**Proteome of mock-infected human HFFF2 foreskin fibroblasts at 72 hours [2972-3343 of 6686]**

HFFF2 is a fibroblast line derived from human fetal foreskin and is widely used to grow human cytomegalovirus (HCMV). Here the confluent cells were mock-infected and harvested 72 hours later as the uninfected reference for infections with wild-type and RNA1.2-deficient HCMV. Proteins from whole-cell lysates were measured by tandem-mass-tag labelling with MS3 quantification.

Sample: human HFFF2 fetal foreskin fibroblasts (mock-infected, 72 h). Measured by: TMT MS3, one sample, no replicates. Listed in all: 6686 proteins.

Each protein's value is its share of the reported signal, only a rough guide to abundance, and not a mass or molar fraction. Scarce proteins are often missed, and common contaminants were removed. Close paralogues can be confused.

| gene | accession | protein | abundance (ppm) |
| --- | --- | --- | --- |
| GLT8D1 | Q68CQ7 | Glycosyltransferase 8 domain-containing protein 1 | 70 |
| MBNL1 | Q9NR56 | Muscleblind-like protein 1 | 70 |
| MRPS10 | P82664 | Small ribosomal subunit protein uS10m | 70 |
| PDPK1 | O15530 | 3-phosphoinositide-dependent protein kinase 1 | 70 |
| ALDH5A1 | P51649 | Succinate-semialdehyde dehydrogenase, mitochondrial | 70 |
| LSM2 | Q9Y333 | U6 snRNA-associated Sm-like protein LSm2 | 70 |
| RBM8A | Q9Y5S9 | RNA-binding protein 8A | 70 |
| CENPF | P49454 | Centromere protein F | 70 |
| APOL2 | Q9BQE5 | Apolipoprotein L2 | 70 |
| TRAPPC11 | Q7Z392 | Trafficking protein particle complex subunit 11 | 69 |
| IAH1 | Q2TAA2 | Isoamyl acetate-hydrolyzing esterase 1 homolog | 69 |
| NCOA5 | Q9HCD5 | Nuclear receptor coactivator 5 | 69 |
| EXT2 | Q93063 | Exostosin-2 | 69 |
| MRPS30 | Q9NP92 | Large ribosomal subunit protein mL65 | 69 |
| IDUA | P35475 | Alpha-L-iduronidase | 69 |
| CARHSP1 | Q9Y2V2 | Calcium-regulated heat-stable protein 1 | 69 |
| GNPNAT1 | Q96EK6 | Glucosamine 6-phosphate N-acetyltransferase | 69 |
| TNFAIP8 | O95379 | Tumor necrosis factor alpha-induced protein 8 | 69 |
| TUBB4B | P68371 | Tubulin beta-4B chain | 69 |
| NIPSNAP3A | Q9UFN0 | Protein NipSnap homolog 3A | 69 |
| ITFG1 | Q8TB96 | T-cell immunomodulatory protein | 69 |
| MRPS25 | P82663 | Small ribosomal subunit protein mS25 | 69 |
| PAFAH1B3 | Q15102 | Platelet-activating factor acetylhydrolase IB subunit alpha1 | 69 |
| DDX41 | Q9UJV9 | Probable ATP-dependent RNA helicase DDX41 | 69 |
| NLN | Q9BYT8 | Neurolysin, mitochondrial | 69 |
| MRPS5 | P82675 | Small ribosomal subunit protein uS5m | 69 |
| EDC3 | Q96F86 | Enhancer of mRNA-decapping protein 3 | 69 |
| NDUFS7 | O75251 | NADH dehydrogenase [ubiquinone] iron-sulfur protein 7, mitochondrial | 69 |
| CAB39L | Q9H9S4 | Calcium-binding protein 39-like | 69 |
| CHP1 | Q99653 | Calcineurin B homologous protein 1 | 69 |
| DOCK6 | Q96HP0 | Dedicator of cytokinesis protein 6 | 69 |
| BRCC3 | P46736 | Lys-63-specific deubiquitinase BRCC36 | 69 |
| CSNK2B | P67870 | Casein kinase II subunit beta | 69 |
| ASAP2 | O43150 | Arf-GAP with SH3 domain, ANK repeat and PH domain-containing protein 2 | 69 |
| CD47 | Q08722 | Leukocyte surface antigen CD47 | 69 |
| ARHGDIB | P52566 | Rho GDP-dissociation inhibitor 2 | 69 |
| MGMT | P16455 | Methylated-DNA--protein-cysteine methyltransferase | 69 |
| TEX2 | Q8IWB9 | Testis-expressed protein 2 | 68 |
| CRAT | P43155 | Carnitine O-acetyltransferase | 68 |
| SNF8 | Q96H20 | Vacuolar-sorting protein SNF8 | 68 |
| MCM8 | Q9UJA3 | DNA helicase MCM8 | 68 |
| CLEC16A | Q2KHT3 | Protein CLEC16A | 68 |
| EXOSC6 | Q5RKV6 | Exosome complex component MTR3 | 68 |
| CTDP1 | Q9Y5B0 | RNA polymerase II subunit A C-terminal domain phosphatase | 68 |
| IFIT2 | P09913 | Interferon-induced protein with tetratricopeptide repeats 2 | 68 |
| GGA2 | Q9UJY4 | ADP-ribosylation factor-binding protein GGA2 | 68 |
| SFXN1 | Q9H9B4 | Sideroflexin-1 | 68 |
| PEX11B | O96011 | Peroxisomal membrane protein 11B | 68 |
| TAX1BP1 | Q86VP1 | Tax1-binding protein 1 | 68 |
| POSTN | Q15063 | Periostin | 68 |
| OSBPL1A | Q9BXW6 | Oxysterol-binding protein-related protein 1 | 68 |
| SMPD4 | Q9NXE4 | Sphingomyelin phosphodiesterase 4 | 68 |
| GLTP | Q9NZD2 | Glycolipid transfer protein | 68 |
| NR3C1 | P04150 | Glucocorticoid receptor | 68 |
| SCAF8 | Q9UPN6 | SR-related and CTD-associated factor 8 | 68 |
| NSRP1 | Q9H0G5 | Nuclear speckle splicing regulatory protein 1 | 68 |
| VIRMA | Q69YN4 | Protein virilizer homolog | 68 |
| ATG16L1 | Q676U5 | Autophagy-related protein 16-1 | 68 |
| BCAS3 | Q9H6U6 | BCAS3 microtubule associated cell migration factor | 68 |
| RAB11FIP1 | Q6WKZ4 | Rab11 family-interacting protein 1 | 68 |
| ARHGEF18 | Q6ZSZ5 | Rho guanine nucleotide exchange factor 18 | 68 |
| TATDN1 | Q6P1N9 | Deoxyribonuclease TATDN1 | 68 |
| COL4A1 | P02462 | Collagen alpha-1(IV) chain | 68 |
| SEL1L | Q9UBV2 | Protein sel-1 homolog 1 | 68 |
| ZZEF1 | O43149 | Zinc finger ZZ-type and EF-hand domain-containing protein 1 | 67 |
| HNRNPA0 | Q13151 | Heterogeneous nuclear ribonucleoprotein A0 | 67 |
| ARMC6 | Q6NXE6 | Armadillo repeat-containing protein 6 | 67 |
| TMA16 | Q96EY4 | Translation machinery-associated protein 16 | 67 |
| APPL1 | Q9UKG1 | DCC-interacting protein 13-alpha | 67 |
| OSBPL9 | Q96SU4 | Oxysterol-binding protein-related protein 9 | 67 |
| AASS | Q9UDR5 | Alpha-aminoadipic semialdehyde synthase, mitochondrial | 67 |
| AGA | P20933 | N(4)-(beta-N-acetylglucosaminyl)-L-asparaginase | 67 |
| ARSJ | Q5FYB0 | Arylsulfatase J | 67 |
| RRP1 | P56182 | Ribosomal RNA processing protein 1 homolog A | 67 |
| SMAD3 | P84022 | Mothers against decapentaplegic homolog 3 | 67 |
| CAV2 | P51636 | Caveolin-2 | 67 |
| BRK1 | Q8WUW1 | Protein BRICK1 | 67 |
| TTC28 | Q96AY4 | Tetratricopeptide repeat protein 28 | 67 |
| COMMD9 | Q9P000 | COMM domain-containing protein 9 | 67 |
| MMAB | Q96EY8 | Corrinoid adenosyltransferase MMAB | 67 |
| KIF13B | Q9NQT8 | Kinesin-like protein KIF13B | 67 |
| XRCC1 | P18887 | DNA repair protein XRCC1 | 67 |
| RAPH1 | Q70E73 | Ras-associated and pleckstrin homology domains-containing protein 1 | 67 |
| ELOA | Q14241 | Elongin-A | 67 |
| MRPL43 | Q8N983 | Large ribosomal subunit protein mL43 | 67 |
| TMEM245 | Q9H330 | Transmembrane protein 245 | 67 |
| PAK1IP1 | Q9NWT1 | p21-activated protein kinase-interacting protein 1 | 67 |
| ANTXR1 | Q9H6X2 | Anthrax toxin receptor 1 | 67 |
| SPAST | Q9UBP0 | Spastin | 67 |
| EFEMP2 | O95967 | EGF-containing fibulin-like extracellular matrix protein 2 | 67 |
| TTF2 | Q9UNY4 | Transcription termination factor 2 | 67 |
| NXN | Q6DKJ4 | Nucleoredoxin | 67 |
| ARL6IP4 | Q66PJ3 | ADP-ribosylation factor-like protein 6-interacting protein 4 | 67 |
| TNRC6B | Q9UPQ9 | Trinucleotide repeat-containing gene 6B protein | 67 |
| ATP5MC1 | P05496 | ATP synthase F(0) complex subunit C1, mitochondrial | 67 |
| PANK4 | Q9NVE7 | 4'-phosphopantetheine phosphatase | 67 |
| CISD1 | Q9NZ45 | CDGSH iron-sulfur domain-containing protein 1 | 67 |
| SRA1 | Q9HD15 | Steroid receptor RNA activator 1 | 67 |
| AKT3 | Q9Y243 | RAC-gamma serine/threonine-protein kinase | 66 |
| HSD17B11 | Q8NBQ5 | Estradiol 17-beta-dehydrogenase 11 | 66 |
| NUMB | P49757 | Protein numb homolog | 66 |
| PXK | Q7Z7A4 | PX domain-containing protein kinase-like protein | 66 |
| UPF3B | Q9BZI7 | Regulator of nonsense transcripts 3B | 66 |
| SNX33 | Q8WV41 | Sorting nexin-33 | 66 |
| SDF2 | Q99470 | Stromal cell-derived factor 2 | 66 |
| CD276 | Q5ZPR3 | CD276 antigen | 66 |
| MRPS15 | P82914 | Small ribosomal subunit protein uS15m | 66 |
| STRIP1 | Q5VSL9 | Striatin-interacting protein 1 | 66 |
| HSDL1 | Q3SXM5 | Inactive hydroxysteroid dehydrogenase-like protein 1 | 66 |
| GRSF1 | Q12849 | G-rich sequence factor 1 | 66 |
| ZMYND8 | Q9ULU4 | MYND-type zinc finger-containing chromatin reader ZMYND8 | 66 |
| HPRT1 | P00492 | Hypoxanthine-guanine phosphoribosyltransferase | 66 |
| ARMCX2 | Q7L311 | Armadillo repeat-containing X-linked protein 2 | 66 |
| PI4KB | Q9UBF8 | Phosphatidylinositol 4-kinase beta | 66 |
| RFLNB | Q8N5W9 | Refilin-B | 66 |
| GMFB | P60983 | Glia maturation factor beta | 66 |
| LGMN | Q99538 | Legumain | 66 |
| ABHD16A | O95870 | Phosphatidylserine lipase ABHD16A | 66 |
| CAVIN2 | O95810 | Caveolae-associated protein 2 | 66 |
| FADS1 | O60427 | Acyl-CoA (8-3)-desaturase | 66 |
| SEPTIN8 | Q92599 | Septin-8 | 66 |
| TELO2 | Q9Y4R8 | Telomere length regulation protein TEL2 homolog | 66 |
| GEMIN4 | P57678 | Gem-associated protein 4 | 66 |
| VPS26C | O14972 | Vacuolar protein sorting-associated protein 26C | 66 |
| NAA50 | Q9GZZ1 | N-alpha-acetyltransferase 50 | 66 |
| ACOX3 | O15254 | Peroxisomal acyl-coenzyme A oxidase 3 | 66 |
| MRPL49 | Q13405 | Large ribosomal subunit protein mL49 | 65 |
| RFC5 | P40937 | Replication factor C subunit 5 | 65 |
| SUGP1 | Q8IWZ8 | SURP and G-patch domain-containing protein 1 | 65 |
| GAA | P10253 | Lysosomal alpha-glucosidase | 65 |
| SERPINE1 | P05121 | Plasminogen activator inhibitor 1 | 65 |
| URI1 | O94763 | Unconventional prefoldin RPB5 interactor 1 | 65 |
| RPLP1 | P05386 | Large ribosomal subunit protein P1 | 65 |
| AMOTL2 | Q9Y2J4 | Angiomotin-like protein 2 | 65 |
| ATG3 | Q9NT62 | Ubiquitin-like-conjugating enzyme ATG3 | 65 |
| TMA7 | Q9Y2S6 | Translation machinery-associated protein 7 | 65 |
| PTGES2 | Q9H7Z7 | Prostaglandin E synthase 2 | 65 |
| STARD13 | Q9Y3M8 | StAR-related lipid transfer protein 13 | 65 |
| PNKP | Q96T60 | Bifunctional polynucleotide phosphatase/kinase | 65 |
| GALNT6 | Q8NCL4 | Polypeptide N-acetylgalactosaminyltransferase 6 | 65 |
| MGAT1 | P26572 | Alpha-1,3-mannosyl-glycoprotein 2-beta-N-acetylglucosaminyltransferase | 65 |
| C19orf53 | Q9UNZ5 | Leydig cell tumor 10 kDa protein homolog | 65 |
| LYN | P07948 | Tyrosine-protein kinase Lyn | 65 |
| UCHL5 | Q9Y5K5 | Ubiquitin carboxyl-terminal hydrolase isozyme L5 | 65 |
| COMMD2 | Q86X83 | COMM domain-containing protein 2 | 65 |
| H1-1 | Q02539 | Histone H1.1 | 65 |
| FRMD4A | Q9P2Q2 | FERM domain-containing protein 4A | 65 |
| RPTOR | Q8N122 | Regulatory-associated protein of mTOR | 65 |
| MALT1 | Q9UDY8 | Mucosa-associated lymphoid tissue lymphoma translocation protein 1 | 65 |
| MANBA | O00462 | Beta-mannosidase | 65 |
| CSNK2A1 | P68400 | Casein kinase II subunit alpha | 65 |
| NDUFB5 | O43674 | NADH dehydrogenase [ubiquinone] 1 beta subcomplex subunit 5, mitochondrial | 65 |
| PIP4K2B | P78356 | Phosphatidylinositol 5-phosphate 4-kinase type-2 beta | 65 |
| ACAT2 | Q9BWD1 | Acetyl-CoA acetyltransferase, cytosolic | 65 |
| SEC14L2 | O76054 | SEC14-like protein 2 | 65 |
| MFF | Q9GZY8 | Mitochondrial fission factor | 65 |
| GAS6 | Q14393 | Growth arrest-specific protein 6 | 65 |
| SIRT5 | Q9NXA8 | NAD-dependent protein deacylase sirtuin-5, mitochondrial | 65 |
| GTF2H1 | P32780 | General transcription factor IIH subunit 1 | 65 |
| BABAM2 | Q9NXR7 | BRISC and BRCA1-A complex member 2 | 65 |
| GTF2F1 | P35269 | General transcription factor IIF subunit 1 | 65 |
| TMEM109 | Q9BVC6 | Voltage-gated monoatomic cation channel TMEM109 | 65 |
| VSIR | Q9H7M9 | V-type immunoglobulin domain-containing suppressor of T-cell activation | 65 |
| NOB1 | Q9ULX3 | RNA-binding protein NOB1 | 65 |
| OSBPL11 | Q9BXB4 | Oxysterol-binding protein-related protein 11 | 65 |
| ARRB1 | P49407 | Beta-arrestin-1 | 65 |
| NCK2 | O43639 | Cytoplasmic protein NCK2 | 64 |
| PRMT3 | O60678 | Protein arginine N-methyltransferase 3 | 64 |
| PRKAB2 | O43741 | 5'-AMP-activated protein kinase subunit beta-2 | 64 |
| GOLM2 | Q6P4E1 | Protein GOLM2 | 64 |
| RNASEL | Q05823 | 2-5A-dependent ribonuclease | 64 |
| SLC25A22 | Q9H936 | Mitochondrial glutamate carrier 1 | 64 |
| YTHDF2 | Q9Y5A9 | YTH domain-containing family protein 2 | 64 |
| TMOD2 | Q9NZR1 | Tropomodulin-2 | 64 |
| SPATS2 | Q86XZ4 | Spermatogenesis-associated serine-rich protein 2 | 64 |
| PTRHD1 | Q6GMV3 | Putative peptidyl-tRNA hydrolase PTRHD1 | 64 |
| PGAM5 | Q96HS1 | Serine/threonine-protein phosphatase PGAM5, mitochondrial | 64 |
| PAF1 | Q8N7H5 | RNA polymerase II-associated factor 1 homolog | 64 |
| PSMD10 | O75832 | 26S proteasome non-ATPase regulatory subunit 10 | 64 |
| UBE2Q1 | Q7Z7E8 | Ubiquitin-conjugating enzyme E2 Q1 | 64 |
| MT2A | P02795 | Metallothionein-2 | 64 |
| MCRIP1 | C9JLW8 | Mapk-regulated corepressor-interacting protein 1 | 64 |
| LAMA5 | O15230 | Laminin subunit alpha-5 | 64 |
| MICALL2 | Q8IY33 | MICAL-like protein 2 | 64 |
| SCAF11 | Q99590 | Protein SCAF11 | 64 |
| ATP5ME | P56385 | ATP synthase F(0) complex subunit e, mitochondrial | 64 |
| CCS | O14618 | Copper chaperone for superoxide dismutase | 64 |
| RBMS2 | Q15434 | RNA-binding motif, single-stranded-interacting protein 2 | 64 |
| NDRG3 | Q9UGV2 | Protein NDRG3 | 64 |
| ENPP1 | P22413 | Ectonucleotide pyrophosphatase/phosphodiesterase family member 1 | 64 |
| SSBP1 | Q04837 | Single-stranded DNA-binding protein, mitochondrial | 64 |
| SOWAHC | Q53LP3 | Ankyrin repeat domain-containing protein SOWAHC | 64 |
| GOLPH3 | Q9H4A6 | Golgi phosphoprotein 3 | 64 |
| RPS27L | Q71UM5 | Ribosomal protein eS27-like | 64 |
| CARS2 | Q9HA77 | Probable cysteine--tRNA ligase, mitochondrial | 64 |
| GOLM1 | Q8NBJ4 | Golgi membrane protein 1 | 64 |
| PLD1 | Q13393 | Phospholipase D1 | 64 |
| MYO5B | Q9ULV0 | Unconventional myosin-Vb | 64 |
| SAMD9 | Q5K651 | Sterile alpha motif domain-containing protein 9 | 63 |
| KRI1 | Q8N9T8 | Protein KRI1 homolog | 63 |
| VPS51 | Q9UID3 | Vacuolar protein sorting-associated protein 51 homolog | 63 |
| AEBP1 | Q8IUX7 | Adipocyte enhancer-binding protein 1 | 63 |
| PPT1 | P50897 | Palmitoyl-protein thioesterase 1 | 63 |
| RRP9 | O43818 | U3 small nucleolar RNA-interacting protein 2 | 63 |
| PIK3CA | P42336 | Phosphatidylinositol 4,5-bisphosphate 3-kinase catalytic subunit alpha isoform | 63 |
| MLKL | Q8NB16 | Mixed lineage kinase domain-like protein | 63 |
| MAN2B2 | Q9Y2E5 | Epididymis-specific alpha-mannosidase | 63 |
| EIF3K | Q9UBQ5 | Eukaryotic translation initiation factor 3 subunit K | 63 |
| USP39 | Q53GS9 | Ubiquitin carboxyl-terminal hydrolase 39 | 63 |
| DDX3Y | O15523 | ATP-dependent RNA helicase DDX3Y | 63 |
| PHAX | Q9H814 | Phosphorylated adapter RNA export protein | 63 |
| MTIF2 | P46199 | Translation initiation factor IF-2, mitochondrial | 63 |
| PTPN2 | P17706 | Tyrosine-protein phosphatase non-receptor type 2 | 63 |
| URB1 | O60287 | Nucleolar pre-ribosomal-associated protein 1 | 63 |
| MAP3K20 | Q9NYL2 | Mitogen-activated protein kinase kinase kinase 20 | 63 |
| C1R | P00736 | Complement C1r subcomponent | 63 |
| PLAT | P00750 | Tissue-type plasminogen activator | 63 |
| HSPA6 | P17066 | Heat shock 70 kDa protein 6 | 63 |
| TAB1 | Q15750 | TGF-beta-activated kinase 1 and MAP3K7-binding protein 1 | 63 |
| SLC25A13 | Q9UJS0 | Electrogenic aspartate/glutamate antiporter SLC25A13, mitochondrial | 63 |
| SIL1 | Q9H173 | Nucleotide exchange factor SIL1 | 63 |
| FAHD1 | Q6P587 | Oxaloacetate tautomerase FAHD1, mitochondrial | 63 |
| SIAE | Q9HAT2 | Sialate O-acetylesterase | 63 |
| MRPL53 | Q96EL3 | Large ribosomal subunit protein mL53 | 63 |
| COA7 | Q96BR5 | Cytochrome c oxidase assembly factor 7 | 63 |
| KCTD10 | Q9H3F6 | BTB/POZ domain-containing adapter for CUL3-mediated RhoA degradation protein 3 | 63 |
| SMG8 | Q8ND04 | Nonsense-mediated mRNA decay factor SMG8 | 63 |
| CAMK1D | Q8IU85 | Calcium/calmodulin-dependent protein kinase type 1D | 63 |
| TNFAIP2 | Q03169 | Tumor necrosis factor alpha-induced protein 2 | 63 |
| OSGEP | Q9NPF4 | tRNA N6-adenosine threonylcarbamoyltransferase | 62 |
| SZRD1 | Q7Z422 | SUZ RNA-binding domain-containing | 62 |
| RBBP5 | Q15291 | Retinoblastoma-binding protein 5 | 62 |
| ACSL1 | P33121 | Long-chain-fatty-acid--CoA ligase 1 | 62 |
| RBPJ | Q06330 | Recombining binding protein suppressor of hairless | 62 |
| ENY2 | Q9NPA8 | Transcription and mRNA export factor ENY2 | 62 |
| RDH11 | Q8TC12 | Retinol dehydrogenase 11 | 62 |
| RBFOX2 | O43251 | RNA binding protein fox-1 homolog 2 | 62 |
| CHMP4A | Q9BY43 | Charged multivesicular body protein 4a | 62 |
| NOP16 | Q9Y3C1 | Nucleolar protein 16 | 62 |
| DFFA | O00273 | DNA fragmentation factor subunit alpha | 62 |
| MGAT2 | Q10469 | Alpha-1,6-mannosyl-glycoprotein 2-beta-N-acetylglucosaminyltransferase | 62 |
| C4A | P0C0L4 | Complement C4-A | 62 |
| INPP4B | O15327 | Inositol polyphosphate 4-phosphatase type II | 62 |
| GLMN | Q92990 | Glomulin | 62 |
| ATP6V0D1 | P61421 | V-type proton ATPase subunit d 1 | 62 |
| CPQ | Q9Y646 | Carboxypeptidase Q | 62 |
| DPYSL4 | O14531 | Dihydropyrimidinase-related protein 4 | 62 |
| TNPO3 | Q9Y5L0 | Transportin-3 | 62 |
| PSMG1 | O95456 | Proteasome assembly chaperone 1 | 62 |
| PSME4 | Q14997 | Proteasome activator complex subunit 4 | 62 |
| MRPL1 | Q9BYD6 | Large ribosomal subunit protein uL1m | 62 |
| UBXN7 | O94888 | UBX domain-containing protein 7 | 62 |
| NDUFS8 | O00217 | NADH dehydrogenase [ubiquinone] iron-sulfur protein 8, mitochondrial | 62 |
| TSN | Q15631 | Translin | 62 |
| MRPS28 | Q9Y2Q9 | Small ribosomal subunit protein bS1m | 62 |
| TRIM26 | Q12899 | Tripartite motif-containing protein 26 | 62 |
| WDR91 | A4D1P6 | WD repeat-containing protein 91 | 62 |
| POLR2L | P62875 | DNA-directed RNA polymerases I, II, and III subunit RPABC5 | 62 |
| PNPO | Q9NVS9 | Pyridoxine-5'-phosphate oxidase | 62 |
| RFC4 | P35249 | Replication factor C subunit 4 | 62 |
| PLEKHO2 | Q8TD55 | Pleckstrin homology domain-containing family O member 2 | 62 |
| TRUB1 | Q8WWH5 | Pseudouridylate synthase TRUB1 | 62 |
| RTN3 | O95197 | Reticulon-3 | 62 |
| RTF2 | Q9BY42 | Replication termination factor 2 | 62 |
| PPP2R5E | Q16537 | Serine/threonine-protein phosphatase 2A 56 kDa regulatory subunit epsilon isoform | 62 |
| DDX28 | Q9NUL7 | Probable ATP-dependent RNA helicase DDX28 | 62 |
| TANK | Q92844 | TRAF family member-associated NF-kappa-B activator | 61 |
| MRPL24 | Q96A35 | Large ribosomal subunit protein uL24m | 61 |
| TANC2 | Q9HCD6 | Protein TANC2 | 61 |
| MRTFA | Q969V6 | Myocardin-related transcription factor A | 61 |
| POGZ | Q7Z3K3 | Pogo transposable element with ZNF domain | 61 |
| ZYG11B | Q9C0D3 | Protein zyg-11 homolog B | 61 |
| TANC1 | Q9C0D5 | Protein TANC1 | 61 |
| RNF123 | Q5XPI4 | E3 ubiquitin-protein ligase RNF123 | 61 |
| YES1 | P07947 | Tyrosine-protein kinase Yes | 61 |
| EXOG | Q9Y2C4 | Nuclease EXOG, mitochondrial | 61 |
| EXOSC1 | Q9Y3B2 | Exosome complex component CSL4 | 61 |
| SNRNP27 | Q8WVK2 | U4/U6.U5 small nuclear ribonucleoprotein 27 kDa protein | 61 |
| RBBP7 | Q16576 | Histone-binding protein RBBP7 | 61 |
| ABLIM1 | O14639 | Actin-binding LIM protein 1 | 61 |
| CCDC86 | Q9H6F5 | Coiled-coil domain-containing protein 86 | 61 |
| RAD21 | O60216 | Double-strand-break repair protein rad21 homolog | 61 |
| LOXL4 | Q96JB6 | Lysyl oxidase homolog 4 | 61 |
| MED14 | O60244 | Mediator of RNA polymerase II transcription subunit 14 | 61 |
| HPS3 | Q969F9 | BLOC-2 complex member HPS3 | 61 |
| MTM1 | Q13496 | Myotubularin | 61 |
| GGCT | O75223 | Gamma-glutamylcyclotransferase | 61 |
| RABL6 | Q3YEC7 | Rab-like protein 6 | 61 |
| LDLR | P01130 | Low-density lipoprotein receptor | 61 |
| ERCC6L | Q2NKX8 | DNA excision repair protein ERCC-6-like | 61 |
| MRPS12 | O15235 | Small ribosomal subunit protein uS12m | 61 |
| C1orf50 | Q9BV19 | Uncharacterized protein C1orf50 | 61 |
| RILPL1 | Q5EBL4 | RILP-like protein 1 | 61 |
| NDST1 | P52848 | Bifunctional heparan sulfate N-deacetylase/N-sulfotransferase 1 | 61 |
| LYPLA1 | O75608 | Acyl-protein thioesterase 1 | 60 |
| CHID1 | Q9BWS9 | Chitinase domain-containing protein 1 | 60 |
| PCID2 | Q5JVF3 | PCI domain-containing protein 2 | 60 |
| SPECC1 | Q5M775 | Cytospin-B | 60 |
| UCK2 | Q9BZX2 | Uridine-cytidine kinase 2 | 60 |
| WNT5B | Q9H1J7 | Protein Wnt-5b | 60 |
| SLC44A1 | Q8WWI5 | Choline transporter-like protein 1 | 60 |
| NRBF2 | Q96F24 | Nuclear receptor-binding factor 2 | 60 |
| DDAH2 | O95865 | Putative hydrolase DDAH2 | 60 |
| MSH6 | P52701 | DNA mismatch repair protein Msh6 | 60 |
| ECI1 | P42126 | Enoyl-CoA delta isomerase 1, mitochondrial | 60 |
| MRPL45 | Q9BRJ2 | Large ribosomal subunit protein mL45 | 60 |
| ABCB8 | Q9NUT2 | Mitochondrial potassium channel ATP-binding subunit | 60 |
| PPM1B | O75688 | Protein phosphatase 1B | 60 |
| CDK12 | Q9NYV4 | Cyclin-dependent kinase 12 | 60 |
| MYG1 | Q9HB07 | MYG1 exonuclease | 60 |
| CASP1 | P29466 | Caspase-1 | 60 |
| LPCAT2 | Q7L5N7 | Lysophosphatidylcholine acyltransferase 2 | 60 |
| SLIRP | Q9GZT3 | SRA stem-loop-interacting RNA-binding protein, mitochondrial | 60 |
| NUDCD3 | Q8IVD9 | NudC domain-containing protein 3 | 60 |
| NUP58 | Q9BVL2 | Nucleoporin p58/p45 | 60 |
| GGPS1 | O95749 | Geranylgeranyl pyrophosphate synthase | 60 |
| PMM1 | Q92871 | Phosphomannomutase 1 | 60 |
| TCF20 | Q9UGU0 | Transcription factor 20 | 60 |
| C17orf75 | Q9HAS0 | Protein Njmu-R1 | 60 |
| SMARCE1 | Q969G3 | SWI/SNF-related matrix-associated actin-dependent regulator of chromatin subfamily E member 1 | 60 |
| SNU13 | P55769 | NHP2-like protein 1 | 60 |
| SCAF4 | O95104 | SR-related and CTD-associated factor 4 | 60 |
| KPNA2 | P52292 | Importin subunit alpha-1 | 60 |
| POLR2C | P19387 | DNA-directed RNA polymerase II subunit RPB3 | 60 |
| PWP2 | Q15269 | Periodic tryptophan protein 2 homolog | 60 |
| ATP6AP2 | O75787 | Renin receptor | 60 |
| CENPV | Q7Z7K6 | Centromere protein V | 60 |
| CSTF2 | P33240 | Cleavage stimulation factor subunit 2 | 59 |
| TGFB1 | P01137 | Transforming growth factor beta-1 proprotein | 59 |
| BBX | Q8WY36 | HMG box transcription factor BBX | 59 |
| BAG5 | Q9UL15 | BAG family molecular chaperone regulator 5 | 59 |
| APOE | P02649 | Apolipoprotein E | 59 |
| UBL5 | Q9BZL1 | Ubiquitin-like protein 5 | 59 |
| TBRG4 | Q969Z0 | FAST kinase domain-containing protein 4 | 59 |
| HSPA13 | P48723 | Heat shock 70 kDa protein 13 | 59 |
| NTAN1 | Q96AB6 | Protein N-terminal asparagine amidohydrolase | 59 |
| RBM5 | P52756 | RNA-binding protein 5 | 59 |
| RMND1 | Q9NWS8 | Required for meiotic nuclear division protein 1 homolog | 59 |
| TMEM131 | Q92545 | Transmembrane protein 131 | 59 |
| BABAM1 | Q9NWV8 | BRISC and BRCA1-A complex member 1 | 59 |
| TCEAL4 | Q96EI5 | Transcription elongation factor A protein-like 4 | 59 |
| MAGI1 | Q96QZ7 | Membrane-associated guanylate kinase, WW and PDZ domain-containing protein 1 | 59 |
| MBD1 | Q9UIS9 | Methyl-CpG-binding domain protein 1 | 59 |
| WDR33 | Q9C0J8 | pre-mRNA 3' end processing protein WDR33 | 59 |
| TPST1 | O60507 | Protein-tyrosine sulfotransferase 1 | 59 |
| RAB3B | P20337 | Ras-related protein Rab-3B | 59 |
| GPT2 | Q8TD30 | Alanine aminotransferase 2 | 59 |
| TRAPPC4 | Q9Y296 | Trafficking protein particle complex subunit 4 | 59 |
| ILKAP | Q9H0C8 | Integrin-linked kinase-associated serine/threonine phosphatase 2C | 59 |
| CDKN2C | P42773 | Cyclin-dependent kinase 4 inhibitor C | 59 |
| HERC1 | Q15751 | Probable E3 ubiquitin-protein ligase HERC1 | 59 |
| TMEM165 | Q9HC07 | Putative divalent cation/proton antiporter TMEM165 | 59 |
| PCBD1 | P61457 | Pterin-4-alpha-carbinolamine dehydratase | 59 |
| MAP7D3 | Q8IWC1 | MAP7 domain-containing protein 3 | 59 |
| ATP6AP1 | Q15904 | V-type proton ATPase subunit S1 | 59 |
| SNX30 | Q5VWJ9 | Sorting nexin-30 | 59 |
| ITGA4 | P13612 | Integrin alpha-4 | 59 |
| SNX17 | Q15036 | Sorting nexin-17 | 59 |
| RAB4B | P61018 | Ras-related protein Rab-4B | 59 |
| MRPL50 | Q8N5N7 | Large ribosomal subunit protein mL50 | 59 |
| STRN3 | Q13033 | Striatin-3 | 59 |
| PAK4 | O96013 | Serine/threonine-protein kinase PAK 4 | 58 |
| NCK1 | P16333 | SH2/SH3 adapter protein NCK1 | 58 |
| DOP1B | Q9Y3R5 | Protein DOP1B | 58 |
| ELP3 | Q9H9T3 | Elongator complex protein 3 | 58 |
| RCOR3 | Q9P2K3 | REST corepressor 3 | 58 |
| RPP38 | P78345 | Ribonuclease P protein subunit p38 | 58 |
| CEP170B | Q9Y4F5 | Centrosomal protein of 170 kDa protein B | 58 |
| CERS2 | Q96G23 | Ceramide synthase 2 | 58 |
| DENND1A | Q8TEH3 | DENN domain-containing protein 1A | 58 |
| SLC20A2 | Q08357 | Sodium-dependent phosphate transporter 2 | 58 |
| NFX1 | Q12986 | Transcriptional repressor NF-X1 | 58 |